== Cytoskeleton-associated protein 4 (A0A480UGN8), Sus scrofa ==

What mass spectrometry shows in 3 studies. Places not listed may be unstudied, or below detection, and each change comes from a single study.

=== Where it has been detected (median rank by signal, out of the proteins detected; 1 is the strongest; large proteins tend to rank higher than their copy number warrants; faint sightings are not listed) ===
  small intestine submucosa  rank 270 of 1300 (1 study)
  pituitary gland  rank 740 of 6400 (1 study)
  vocal fold  rank 450 of 1600 (1 study)
  oocytes  rank 620 of 1700 (1 study)